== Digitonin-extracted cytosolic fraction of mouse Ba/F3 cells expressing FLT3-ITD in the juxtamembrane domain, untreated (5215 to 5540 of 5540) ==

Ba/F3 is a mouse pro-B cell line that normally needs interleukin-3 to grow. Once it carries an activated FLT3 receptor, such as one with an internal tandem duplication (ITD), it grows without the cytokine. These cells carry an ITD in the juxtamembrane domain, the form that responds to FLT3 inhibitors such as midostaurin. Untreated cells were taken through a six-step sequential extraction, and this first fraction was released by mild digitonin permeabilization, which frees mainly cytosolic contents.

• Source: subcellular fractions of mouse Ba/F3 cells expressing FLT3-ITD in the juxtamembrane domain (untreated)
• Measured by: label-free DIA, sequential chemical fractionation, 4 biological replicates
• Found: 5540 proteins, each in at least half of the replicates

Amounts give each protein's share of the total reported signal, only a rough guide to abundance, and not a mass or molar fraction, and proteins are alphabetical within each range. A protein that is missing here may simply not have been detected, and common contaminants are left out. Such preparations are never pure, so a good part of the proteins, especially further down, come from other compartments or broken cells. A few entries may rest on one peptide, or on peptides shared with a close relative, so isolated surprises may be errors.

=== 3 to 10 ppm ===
• Acsl6, Long-chain-fatty-acid--CoA ligase 6 [Q91WC3] — known location: mitochondrion and peroxisome
• Ap5s1, AP-5 complex subunit sigma-1 [Q9D742] — known location: cytoplasm and cytosol
• B3GNT2, N-acetyllactosaminide beta-1,3-N-acetylglucosaminyltransferase 2 [Q9Z222] — known location: Golgi
• Bcl9, B-cell CLL/lymphoma 9 protein [Q9D219] — known location: nucleus
• Cdadc1, Cytidine and dCMP deaminase domain-containing protein 1 [Q8BMD5] — known location: cytoplasm and nucleus
• Champ1, Chromosome alignment-maintaining phosphoprotein 1 [Q8K327] — known location: nucleus and chromosome
• Chrna4, Neuronal acetylcholine receptor subunit alpha-4 [O70174] — known location: synaptic cell membrane and cell membrane
• Eif2ak3, Eukaryotic translation initiation factor 2-alpha kinase 3 [Q9Z2B5] — known location: endoplasmic reticulum
• Ergic2, Endoplasmic reticulum-Golgi intermediate compartment protein 2 [Q9CR89] — known location: endoplasmic reticulum and Golgi
• Gimap8, GTPase IMAP family member 8 [Q75N62] — known location: endoplasmic reticulum and Golgi
• Gmnn, Geminin [O88513] — known location: cytoplasm and nucleus
• Helq, Helicase POLQ-like [Q2VPA6] — known location: nucleus and chromosome
• Inpp4b, Type II inositol 3,4-bisphosphate 4-phosphatase [Q6P1Y8]
• Itpkc, Inositol-trisphosphate 3-kinase C [Q7TS72] — known location: nucleus and cytoplasm
• Letm2, LETM1 domain-containing protein LETM2, mitochondrial [Q7TNU7] — known location: mitochondrion
• Map3k3, Mitogen-activated protein kinase kinase kinase 3 [Q61084]
• Mplkip, M-phase-specific PLK1-interacting protein [Q9D011] — known location: nucleus and cytoplasm
• Myh14, Myosin-14 [Q6URW6]
• N4bp3, NEDD4-binding protein 3 [Q8C7U1] — known location: cytoplasmic vesicle and cell projection
• Naa80, N-alpha-acetyltransferase 80 [Q9R123] — known location: cytoplasm and cytosol
• Nlrp10, NACHT, LRR and PYD domains-containing protein 10 [Q8CCN1] — known location: cytoplasm and cell membrane
• Pfkfb4, 6-phosphofructo-2-kinase/fructose-2,6-bisphosphatase 4 [Q6DTY7]
• Prdm12, PR domain zinc finger protein 12 [A2AJ77] — known location: nucleus
• Preb, Guanine nucleotide-exchange factor SEC12 [Q9WUQ2] — known location: endoplasmic reticulum and nucleus
• Ptcd2, Pentatricopeptide repeat-containing protein 2, mitochondrial [Q8R3K3] — known location: mitochondrion
• Rad51b, DNA repair protein RAD51 homolog 2 [O35719] — known location: nucleus
• Sass6, Spindle assembly abnormal protein 6 homolog [Q80UK7] — known location: cytoplasm and cytoskeleton
• Slfn2, Schlafen family member 2 [Q9Z0I6] — known location: cytoplasm
• Stap1, Signal-transducing adaptor protein 1 [Q9JM90] — known location: nucleus and cytoplasm
• Syne2, Nesprin-2 [Q6ZWQ0] — known location: nucleus and sarcoplasmic reticulum membrane
• Taf1a, TATA box-binding protein-associated factor RNA polymerase I subunit A [P97357] — known location: nucleus and nucleolus
• Tbc1d14, TBC1 domain family member 14 [Q8CGA2] — known location: Golgi
• Timm8a1, Mitochondrial import inner membrane translocase subunit Tim8 A [Q9WVA2] — known location: mitochondrion
• Trim59, Tripartite motif-containing protein 59 [Q922Y2] — known location: endoplasmic reticulum
• Trub2, Pseudouridylate synthase TRUB2, mitochondrial [Q91WG3] — known location: mitochondrion
• Tsc22d2, TSC22 domain family protein 2 [E9Q7M2]
• Vps37a, Vacuolar protein sorting-associated protein 37A [Q8CHS8] — known location: late endosome membrane and nucleus
• Whamm, WASP homolog-associated protein with actin, membranes and microtubules [Q571B6] — known location: cytoplasm and endoplasmic reticulum

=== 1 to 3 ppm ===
• A630089N07Rik, RIKEN cDNA A630089N07 gene
• Aamdc, Mth938 domain-containing protein [Q8R0P4] — known location: cytoplasm
• Abca2, ATP-binding cassette sub-family A member 2 [P41234] — known location: endosome membrane and lysosome
• Abl1, Tyrosine-protein kinase ABL1 [P00520] — known location: cytoplasm and cytoskeleton
• Adam15, Disintegrin and metalloproteinase domain-containing protein 15 [O88839] — known location: endomembrane system and cell junction
• Aff1, AF4/FMR2 family member 1 [O88573] — known location: nucleus
• Afmid, Kynurenine formamidase [Q8K4H1] — known location: cytoplasm and cytosol
• Ahi1, Jouberin [Q8K3E5] — known location: cytoplasm and cytoskeleton
• Akna, Microtubule organization protein AKNA [Q80VW7] — known location: cytoplasm and cytoskeleton
• Als2, Alsin [Q920R0]
• Ankrd40, Ankyrin repeat domain-containing protein 40 [Q5SUE8]
• Ap1s3, AP-1 complex subunit sigma-3 [Q7TN05] — known location: Golgi and cytoplasmic vesicle membrane
• Arhgap35, Rho GTPase-activating protein 35 [Q91YM2] — known location: cytoplasm and cytoskeleton
• Arid1b, AT-rich interactive domain-containing protein 1B [E9Q4N7] — known location: nucleus
• Arl2bp, ADP-ribosylation factor-like protein 2-binding protein [Q9D385] — known location: cytoplasm and mitochondrion
• Arl5a, ADP-ribosylation factor-like protein 5A [Q80ZU0]
• Arntl
• Atad2b
• B4galt5, Beta-1,4-galactosyltransferase 5 [Q9JMK0] — known location: Golgi
• Bin1, Myc box-dependent-interacting protein 1 [O08539] — known location: nucleus and cytoplasm
• Bnip3l, BCL2/adenovirus E1B 19 kDa protein-interacting protein 3-like [Q9Z2F7] — known location: nucleus and endoplasmic reticulum
• Bod1, Biorientation of chromosomes in cell division protein 1 [Q5SQY2] — known location: cytoplasm and cytoskeleton
• Btrc, F-box/WD repeat-containing protein 1A [Q3ULA2] — known location: cytoplasm and nucleus
• Cald1
• Camkk1, Calcium/calmodulin-dependent protein kinase kinase 1 [Q8VBY2] — known location: cytoplasm and nucleus
• Camkmt, Calmodulin-lysine N-methyltransferase [Q3U2J5] — known location: cytoplasm and nucleus
• Camsap2, Calmodulin-regulated spectrin-associated protein 2 [Q8C1B1] — known location: cytoplasm and cytoskeleton
• Ccdc69, Coiled-coil domain-containing protein 69 [Q3TCJ8] — known location: cytoplasm and cytoskeleton
• Cd69, Early activation antigen CD69 [P37217] — known location: cell membrane
• Cdk19, Cyclin-dependent kinase 19 [Q8BWD8] — known location: cytoplasm and perinuclear region
• Cenpp, Centromere protein P [Q9CZ92] — known location: nucleus and chromosome
• Cenpx, Centromere protein X [Q8C4X1] — known location: nucleus and chromosome
• Cep162, Centrosomal protein of 162 kDa [Q6ZQ06] — known location: cytoplasm and cytoskeleton
• Cep78, Centrosomal protein of 78 kDa [Q6IRU7] — known location: cytoplasm and cytoskeleton
• Cep83, Centrosomal protein of 83 kDa [Q9D5R3] — known location: cytoplasm and cytoskeleton
• Cfap410, Cilia- and flagella-associated protein 410 [Q8C6G1] — known location: cell projection and cilium
• Cfap97, Cilia- and flagella-associated protein 97 [Q6ZPR1]
• Cirbp, Cold-inducible RNA-binding protein [P60824] — known location: nucleus and nucleoplasm
• Ckap2l, Cytoskeleton-associated protein 2-like [Q7TS74] — known location: cytoplasm and cytoskeleton
• Clcn6, H(+)/Cl(-) exchange transporter 6 [O35454] — known location: late endosome membrane
• Cmtm6, CKLF-like MARVEL transmembrane domain-containing protein 6 [Q9CZ69] — known location: cell membrane and early endosome membrane
• Coil, Coilin [Q5SU73] — known location: nucleus and cajal body
• Col6a3
• Commd1, COMM domain-containing protein 1 [Q8K4M5] — known location: nucleus and cytoplasm
• Cuedc1, CUE domain-containing protein 1 [Q8R3V6]
• Cul7, Cullin-7 [Q8VE73] — known location: cytoplasm and cytoskeleton
• Cwf19l2, CWF19-like protein 2 [Q8BG79]
• Dbil5, Diazepam-binding inhibitor-like 5 [O09035] — known location: cytoplasm
• Dclre1c, Protein artemis [Q8K4J0] — known location: nucleus
• Dennd1c, DENN domain-containing protein 1C [Q8CFK6] — known location: cytoplasm and cytosol
• Dennd5a, DENN domain-containing protein 5A [Q6PAL8] — known location: Golgi
• Denr, Density-regulated protein [Q9CQJ6] — known location: cytoplasm
• Deptor, DEP domain-containing mTOR-interacting protein [Q570Y9] — known location: lysosome
• Det1, DET1 homolog [Q9D0A0] — known location: nucleus
• Dop1b, Protein DOP1B [Q3UHQ6] — known location: early endosome membrane and Golgi
• Dusp5
• Fam151b, Protein FAM151B [D3YUE4]
• Fam168a, Protein FAM168A [Q8BGZ2]
• Fan1, Fanconi-associated nuclease 1 [Q69ZT1] — known location: nucleus
• Fancc, Fanconi anemia group C protein homolog [P50652] — known location: nucleus and cytoplasm
• Fbxl20, F-box/LRR-repeat protein 20 [Q9CZV8] — known location: cytoplasm
• Fbxl3, F-box/LRR-repeat protein 3 [Q8C4V4] — known location: nucleus and cytoplasm
• Fbxo10, F-box only protein 10 [Q7TQF2] — known location: cytoplasm
• Fbxo11, F-box only protein 11 [Q7TPD1] — known location: nucleus and chromosome
• Fbxo46, F-box only protein 46 [Q8BG80]
• Fbxw4, F-box/WD repeat-containing protein 4 [Q9JMJ2]
• Fdxacb1, Ferredoxin-fold anticodon-binding domain-containing protein 1 homolog [Q3UY23]
• Fmnl3, Formin-like protein 3 [Q6ZPF4] — known location: cytoplasm and cell membrane
• Fnip1, Folliculin-interacting protein 1 [Q68FD7] — known location: lysosome and cytoplasm
• Glcci1, Glucocorticoid-induced transcript 1 protein [Q8K3I9]
• Gm29394, Predicted gene 29394
• Gm2a, Ganglioside GM2 activator [Q60648] — known location: lysosome
• Gm35315, Predicted gene, 35315
• Gnb1l, Guanine nucleotide-binding protein subunit beta-like protein 1 [Q9EQ15] — known location: cytoplasm and nucleus
• Golt1b, Vesicle transport protein GOT1B [Q9CR60] — known location: Golgi
• Gpat4, Glycerol-3-phosphate acyltransferase 4 [Q8K2C8] — known location: endoplasmic reticulum
• Gpbp1, Vasculin [Q6NXH3] — known location: nucleus
• Gtdc1, tRNA-queuosine alpha-mannosyltransferase [Q8BW56] — known location: cytoplasm and nucleus
• Gtf3a, Transcription factor IIIA [Q8VHT7] — known location: nucleus
• Haspin, Serine/threonine-protein kinase haspin [Q9Z0R0] — known location: nucleus and chromosome
• Hsdl2, Hydroxysteroid dehydrogenase-like protein 2 [Q2TPA8] — known location: peroxisome and mitochondrion
• Id1, DNA-binding protein inhibitor ID-1 [P20067] — known location: cytoplasm and nucleus
• Ikzf1, DNA-binding protein Ikaros [Q03267] — known location: nucleus and cytoplasm
• Incenp, Inner centromere protein [Q9WU62] — known location: chromosome and centromere
• Ip6k1, Inositol hexakisphosphate kinase 1 [Q6PD10] — known location: cytoplasm and nucleus
• Itsn1, Intersectin-1 [Q9Z0R4] — known location: endomembrane system and synapse
• Kazn, Kazrin [Q69ZS8] — known location: cell junction and nucleus
• Kmt2b, Histone-lysine N-methyltransferase 2B [O08550] — known location: nucleus
• Lbh, Protein LBH [Q9CX60] — known location: nucleus and cytoplasm
• Leng1, Leukocyte receptor cluster member 1 homolog [Q9DB98]
• Lsp1, Lymphocyte-specific protein 1 [P19973] — known location: cell membrane
• Map3k6, Mitogen-activated protein kinase kinase kinase 6 [Q9WTR2]
• Mapk8ip3, C-Jun-amino-terminal kinase-interacting protein 3 [Q9ESN9] — known location: cytoplasm and Golgi
• Mark3, MAP/microtubule affinity-regulating kinase 3 [Q03141] — known location: cell membrane and cell projection
• Mblac2, Acyl-coenzyme A thioesterase MBLAC2 [Q8BL86] — known location: endoplasmic reticulum and cell membrane
• Mbtd1, MBT domain-containing protein 1 [Q6P5G3] — known location: nucleus and chromosome
• Mettl25, Probable methyltransferase-like protein 25 [Q6NXH8]
• Mfap3, Microfibril-associated glycoprotein 3 [Q922T2] — known location: cell membrane
• MINDY3
• Mlx, Max-like protein X [O08609] — known location: cytoplasm and nucleus
• Mlycd, Malonyl-CoA decarboxylase, mitochondrial [Q99J39] — known location: cytoplasm and mitochondrion
• Mmaa, Methylmalonic aciduria type A homolog, mitochondrial [Q8C7H1] — known location: mitochondrion and cytoplasm
• Mmachc, Cyanocobalamin reductase / alkylcobalamin dealkylase [Q9CZD0] — known location: cytoplasm and cytosol
• Mpp5
• Mrpl10, Large ribosomal subunit protein uL10m [Q3TBW2] — known location: mitochondrion
• Mtf1, Metal regulatory transcription factor 1 [Q07243] — known location: nucleus and cytoplasm
• Myo7a, Unconventional myosin-VIIa [P97479] — known location: cytoplasm and cell cortex
• Nmnat1, Nicotinamide/nicotinic acid mononucleotide adenylyltransferase 1 [Q9EPA7] — known location: nucleus and cytoplasm
• Nprl2, GATOR1 complex protein NPRL2 [Q9WUE4] — known location: lysosome
• Nrbp2, Nuclear receptor-binding protein 2 [Q91V36] — known location: cytoplasm
• Nudt15, Nucleotide triphosphate diphosphatase NUDT15 [Q8BG93]
• Nudt22, Uridine diphosphate glucose pyrophosphatase NUDT22 [Q9DD16]
• Nxpe3
• Ogfrl1, Opioid growth factor receptor-like protein 1 [Q8VE52]
• Osbpl10, Oxysterol-binding protein-related protein 10 [S4R1M9] — known location: cytoplasm and cytoskeleton
• Paip2b, Polyadenylate-binding protein-interacting protein 2B [Q91W45]
• Pak3, Serine/threonine-protein kinase PAK 3 [Q61036] — known location: cytoplasm
• Paxip1, PAX-interacting protein 1 [Q6NZQ4] — known location: nucleus and chromosome
• Pced1b, PC-esterase domain-containing protein 1B [Q8BGX1]
• Pde4c, 3',5'-cyclic-AMP phosphodiesterase 4C [Q3UEI1] — known location: cell projection and cilium
• Pdk1, [Pyruvate dehydrogenase (acetyl-transferring)] kinase isozyme 1, mitochondrial [Q8BFP9] — known location: mitochondrion
• Phf14, PHD finger protein 14 [Q9D4H9] — known location: nucleus and chromosome
• Pi4k2b, Phosphatidylinositol 4-kinase type 2-beta [Q8CBQ5] — known location: cytoplasm and cytosol
• Pip4p2, Type 2 phosphatidylinositol 4,5-bisphosphate 4-phosphatase [Q9CZX7] — known location: late endosome membrane and lysosome
• Pklr, Pyruvate kinase PKLR [P53657]
• Pkp4, Plakophilin-4 [Q68FH0] — known location: cell junction and desmosome
• Plaur, Urokinase plasminogen activator surface receptor [P35456] — known location: cell membrane and secreted
• Plk4, Serine/threonine-protein kinase PLK4 [Q64702] — known location: cytoplasm and cytoskeleton
• Pnpt1, Polyribonucleotide nucleotidyltransferase 1, mitochondrial [Q8K1R3] — known location: cytoplasm and mitochondrion
• Pou2f1, POU domain, class 2, transcription factor 1 [P25425] — known location: nucleus
• Ppcdc, Phosphopantothenoylcysteine decarboxylase [Q8BZB2]
• Ppm1m, Protein phosphatase 1M [Q8BU27] — known location: nucleus
• Prkab2, 5'-AMP-activated protein kinase subunit beta-2 [Q6PAM0]
• Prl7c1, Prolactin-7C1 [Q9CRB5] — known location: secreted
• Ptrh1, Probable peptidyl-tRNA hydrolase [Q8BW00]
• Pyroxd1, Pyridine nucleotide-disulfide oxidoreductase domain-containing protein 1 [Q3TMV7] — known location: nucleus and cytoplasm
• Pyurf, Protein preY, mitochondrial [Q9D1C3] — known location: mitochondrion
• Rab12, Ras-related protein Rab-12 [P35283] — known location: recycling endosome membrane and lysosome
• Rab28, Ras-related protein Rab-28 [Q99KL7] — known location: cell membrane and cytoplasm
• Rabl2, Rab-like protein 2A [E9Q9D5]
• Rap2a, Ras-related protein Rap-2a [Q80ZJ1] — known location: midbody and cell projection
• Rbpms2, RNA-binding protein with multiple splicing 2 [Q8VC52] — known location: cytoplasm and nucleus
• Relb, Transcription factor RelB [Q04863] — known location: nucleus and cytoplasm
• Rffl, E3 ubiquitin-protein ligase rififylin [Q6ZQM0] — known location: cytoplasm and cytosol
• Rin1, Ras and Rab interactor 1 [Q921Q7] — known location: cytoplasm and membrane
• Rint1, RAD50-interacting protein 1 [Q8BZ36] — known location: cytoplasm and endoplasmic reticulum
• Rmi2, RecQ-mediated genome instability protein 2 [Q3UPE3] — known location: nucleus
• Rnf111, E3 ubiquitin-protein ligase Arkadia [Q99ML9] — known location: nucleus and cytoplasm
• Rnf115, E3 ubiquitin-protein ligase RNF115 [Q9D0C1] — known location: cytoplasm and cytoplasmic vesicle
• Rnf141, RING finger protein 141 [Q99MB7] — known location: membrane
• Rnf146, E3 ubiquitin-protein ligase RNF146 [Q9CZW6] — known location: cytoplasm and cytosol
• Rnf167, E3 ubiquitin-protein ligase RNF167 [Q91XF4] — known location: lysosome and endosome membrane
• Rnpepl1, Aminopeptidase RNPEPL1 [G5E872]
• Rpain, RPA-interacting protein [Q9CWY9] — known location: nucleus
• Rrnad1
• Rsf1
• Rundc1, RUN domain-containing protein 1 [Q0VDN7]
• Samm50, Sorting and assembly machinery component 50 homolog [Q8BGH2] — known location: mitochondrion and cytoplasm
• Scamp1, Secretory carrier-associated membrane protein 1 [Q8K021] — known location: Golgi and recycling endosome membrane
• Scel, Sciellin [Q9EQG3] — known location: cytoplasm and membrane
• Scnm1, Sodium channel modifier 1 [Q8K136] — known location: nucleus and nucleoplasm
• Sde2, Splicing regulator SDE2 [Q8K1J5] — known location: nucleus and cytoplasm
• Sec61a2, Protein transport protein Sec61 subunit alpha isoform 2 [Q9JLR1] — known location: endoplasmic reticulum
• Senp1, Sentrin-specific protease 1 [P59110] — known location: nucleus and cytoplasm
• Serping1, Plasma protease C1 inhibitor [P97290] — known location: secreted
• Setd1b, Histone-lysine N-methyltransferase SETD1B [Q8CFT2] — known location: nucleus and chromosome
• Sgsm3, Small G protein signaling modulator 3 [Q8VCZ6] — known location: cytoplasm
• Sh2b3, SH2B adapter protein 3 [O09039]
• Sh3rf1, E3 ubiquitin-protein ligase SH3RF1 [Q69ZI1] — known location: cytoplasm and perinuclear region
• Shank3, SH3 and multiple ankyrin repeat domains protein 3 [Q4ACU6] — known location: cytoplasm and synapse
• Sidt2, SID1 transmembrane family member 2 [Q8CIF6] — known location: lysosome and cell membrane
• Six4, Homeobox protein SIX4 [Q61321] — known location: nucleus and cytoplasm
• Ska2, SKA complex subunit 2 [Q9CR46] — known location: cytoplasm and cytoskeleton
• Slc30a6, Zinc transporter 6 [Q8BJM5] — known location: Golgi
• Slc6a6, Sodium- and chloride-dependent taurine transporter [O35316] — known location: cell membrane
• Slc9a8, Sodium/hydrogen exchanger 8 [Q8R4D1] — known location: Golgi and endosome
• Slirp, SRA stem-loop-interacting RNA-binding protein, mitochondrial [Q9D8T7] — known location: mitochondrion and nucleus
• Slmap, Sarcolemmal membrane-associated protein [Q3URD3] — known location: cell membrane and sarcolemma
• Smcr8, Guanine nucleotide exchange protein SMCR8 [Q3UMB5] — known location: cytoplasm and nucleus
• Smurf2, E3 ubiquitin-protein ligase SMURF2 [A2A5Z6] — known location: nucleus and cytoplasm
• Spint2, Kunitz-type protease inhibitor 2 [Q9WU03] — known location: cell membrane and cytoplasm
• Spire2, Protein spire homolog 2 [Q8K1S6] — known location: cytoplasm and cytoskeleton
• Ss18l2, SS18-like protein 2 [Q9D174]
• Stil, SCL-interrupting locus protein homolog [Q60988] — known location: cytoplasm and cytosol
• Stim2, Stromal interaction molecule 2 [P83093] — known location: endoplasmic reticulum
• Stk25, Serine/threonine-protein kinase 25 [Q9Z2W1] — known location: cytoplasm and Golgi
• Tecpr2
• Tet2, Methylcytosine dioxygenase TET2 [Q4JK59] — known location: nucleus and chromosome
• Tet3, Methylcytosine dioxygenase TET3 [Q8BG87] — known location: nucleus and chromosome
• Tfcp2, Alpha-globin transcription factor CP2 [Q9ERA0] — known location: nucleus
• Tgfbrap1, Transforming growth factor-beta receptor-associated protein 1 [Q3UR70] — known location: cytoplasm and early endosome
• Thbs1, Thrombospondin-1 [P35441] — known location: secreted and cell surface
• Tnfaip2, Tumor necrosis factor alpha-induced protein 2 [Q61333]
• Topors, E3 ubiquitin-protein ligase Topors [Q80Z37] — known location: nucleus and pml body
• Trim3, Tripartite motif-containing protein 3 [Q9R1R2] — known location: cytoplasm and early endosome
• Trio, Triple functional domain protein [Q0KL02] — known location: cytoplasm and cell projection
• Tsfm, Elongation factor Ts, mitochondrial [Q9CZR8] — known location: mitochondrion
• Ttc28, Tetratricopeptide repeat protein 28 [Q80XJ3] — known location: cytoplasm and cytoskeleton
• Ttc7a, Tetratricopeptide repeat protein 7A [Q8BGB2] — known location: cytoplasm and cell membrane
• Ube2q2, Ubiquitin-conjugating enzyme E2 Q2 [Q8K2Z8] — known location: cytoplasm
• Ubox5, RING finger protein 37 [Q925F4] — known location: nucleus
• Ulk1, Serine/threonine-protein kinase ULK1 [O70405] — known location: cytoplasm and cytosol
• Urb2
• Utrn
• Vmac, Vimentin-type intermediate filament-associated coiled-coil protein [Q8BP01] — known location: cytoplasm
• Wdr24, GATOR2 complex protein WDR24 [Q8CFJ9] — known location: lysosome
• Wipi1, WD repeat domain phosphoinositide-interacting protein 1 [Q8R3E3] — known location: Golgi and endosome
• Xrcc3, DNA repair protein XRCC3 [Q9CXE6] — known location: nucleus and cytoplasm
• Zbtb14, Zinc finger and BTB domain-containing protein 14 [Q08376] — known location: nucleus
• Zc3h12a, Endoribonuclease ZC3H12A [Q5D1E7] — known location: nucleus and cytoplasm
• Zcchc17, Zinc finger CCHC domain-containing protein 17 [Q9ESX4] — known location: nucleus and nucleolus
• Zfand2b, AN1-type zinc finger protein 2B [Q91X58] — known location: endoplasmic reticulum
• Zfp180
• Zfp358
• Zfp735
• Zfp869
• Zfp958
• Zswim4, Zinc finger SWIM domain-containing protein 4 [Q8C7B8]

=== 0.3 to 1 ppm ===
• Adam8, Disintegrin and metalloproteinase domain-containing protein 8 [Q05910] — known location: membrane
• Alox5, Polyunsaturated fatty acid 5-lipoxygenase [P48999] — known location: cytoplasm and nucleus
• Als2cl, ALS2 C-terminal-like protein [Q60I26] — known location: cytoplasm
• Amz2, Archaemetzincin-2 [Q400C8]
• Apc, Adenomatous polyposis coli protein [Q61315] — known location: cell junction and adherens junction
• Armc7, Armadillo repeat-containing protein 7 [Q3UJZ3]
• C9orf72, Guanine nucleotide exchange factor C9orf72 homolog [Q6DFW0] — known location: nucleus and cytoplasm
• Cd164, Sialomucin core protein 24 [Q9R0L9] — known location: lysosome and endosome membrane
• Cptp, Ceramide-1-phosphate transfer protein [Q8BS40] — known location: cytoplasm and cytosol
• Cxcr4, C-X-C chemokine receptor type 4 [P70658] — known location: cell membrane and cell junction
• Dcun1d4, DCN1-like protein 4 [Q8CCA0] — known location: nucleus
• Dennd2d, DENN domain-containing protein 2D [Q91VV4] — known location: cytoplasm
• Dmpk, Myotonin-protein kinase [P54265] — known location: sarcoplasmic reticulum membrane and cell membrane
• Dusp11, RNA/RNP complex-1-interacting phosphatase [Q6NXK5] — known location: nucleus
• Evc, EvC complex member EVC [P57680] — known location: cell membrane and cytoplasm
• Exo1, Exonuclease 1 [Q9QZ11] — known location: nucleus
• Faap20, Fanconi anemia core complex-associated protein 20 [Q3UN58] — known location: nucleus and chromosome
• Fance
• Fopnl
• Haao, 3-hydroxyanthranilate 3,4-dioxygenase [Q78JT3] — known location: cytoplasm and cytosol
• Idnk, Probable gluconokinase [Q8R0J8]
• Ifrd1, Interferon-related developmental regulator 1 [P19182]
• Ift80, Intraflagellar transport protein 80 homolog [Q8K057] — known location: cytoplasm and cytoskeleton
• Jak3, Tyrosine-protein kinase JAK3 [Q62137] — known location: endomembrane system and cytoplasm
• Kctd7, BTB/POZ domain-containing protein KCTD7 [Q8BJK1] — known location: cell membrane and cytoplasm
• Klf16, Krueppel-like factor 16 [P58334] — known location: nucleus
• Krit1, Krev interaction trapped protein 1 [Q6S5J6] — known location: cytoplasm and cytoskeleton
• Laptm5, Lysosomal-associated transmembrane protein 5 [Q61168] — known location: lysosome
• Lrrc75a, Leucine-rich repeat-containing protein 75A [Q7TSF4]
• Mcat, Malonyl-CoA-acyl carrier protein transacylase, mitochondrial [Q8R3F5] — known location: mitochondrion
• Mfsd1, Lysosomal dipeptide transporter MFSD1 [Q9DC37] — known location: lysosome
• Mknk2, MAP kinase-interacting serine/threonine-protein kinase 2 [Q8CDB0] — known location: cytoplasm and nucleus
• Mrtfa, Myocardin-related transcription factor A [Q8K4J6] — known location: cytoplasm and nucleus
• Msl3, MSL complex subunit 3 [Q9WVG9] — known location: nucleus
• Nhej1, Non-homologous end-joining factor 1 [Q3KNJ2] — known location: nucleus and chromosome
• Odf2, Outer dense fiber protein 2 [A3KGV1] — known location: cytoplasm and cytoskeleton
• Pbx2, Pre-B-cell leukemia transcription factor 2 [O35984] — known location: nucleus
• Pdpr, Pyruvate dehydrogenase phosphatase regulatory subunit, mitochondrial [Q7TSQ8] — known location: mitochondrion
• Plekhm2, Pleckstrin homology domain-containing family M member 2 [Q80TQ5] — known location: cytoplasm and lysosome
• Poc5, Centrosomal protein POC5 [Q9DBS8] — known location: cytoplasm and cytoskeleton
• Prr12, Proline-rich protein 12 [E9PYL2] — known location: nucleus and postsynaptic density
• Rbm45, RNA-binding protein 45 [Q8BHN5] — known location: cytoplasm and nucleus
• Rdh14, Retinol dehydrogenase 14 [Q9ERI6]
• Rell1, RELT-like protein 1 [Q8K2J7] — known location: cell membrane
• Rexo5
• Rfxank, DNA-binding protein RFXANK [Q9Z205] — known location: cytoplasm and nucleus
• Sez6l, Seizure 6-like protein [Q6P1D5] — known location: cell membrane and endoplasmic reticulum
• Six1, Homeobox protein SIX1 [Q62231] — known location: nucleus and cytoplasm
• Slc4a10, Sodium-driven chloride bicarbonate exchanger [Q5DTL9] — known location: basolateral cell membrane and apical cell membrane
• Slc7a7, Y+L amino acid transporter 1 [Q9Z1K8] — known location: basolateral cell membrane
• Slc9a6, Sodium/hydrogen exchanger 6 [A1L3P4] — known location: endosome membrane and recycling endosome membrane
• Snrpb, Small nuclear ribonucleoprotein-associated protein B [P27048] — known location: cytoplasm and cytosol
• Tatdn2
• Tenm1, Teneurin-1 [Q9WTS4] — known location: cell membrane and cytoplasm
• Tpgs1, Tubulin polyglutamylase complex subunit 1 [Q99MS8] — known location: cytoplasm and cytoskeleton
• Trim12c
• Trpc5, Short transient receptor potential channel 5 [Q9QX29] — known location: cell membrane
• Wdr53, WD repeat-containing protein 53 [Q9DB94]
• Zcchc10, Zinc finger CCHC domain-containing protein 10 [Q9CX48]
• Zcchc7, Zinc finger CCHC domain-containing protein 7 [B1AX39] — known location: nucleus and nucleolus
• Zfp235
• Zfp707
• Zfp84
• Zfp85
• Zfp87
• Zfyve26, Zinc finger FYVE domain-containing protein 26 [Q5DU37] — known location: cytoplasm and cytoskeleton
• Znf445, Zinc finger protein 445 [Q8R2V3] — known location: nucleus
• Znf8, Zinc finger protein 8 [Q8BGV5] — known location: nucleus

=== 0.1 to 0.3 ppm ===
• Pard6b, Partitioning defective 6 homolog beta [Q9JK83] — known location: cytoplasm and cell membrane
• Zc4h2, Zinc finger C4H2 domain-containing protein [Q68FG0] — known location: cytoplasm and nucleus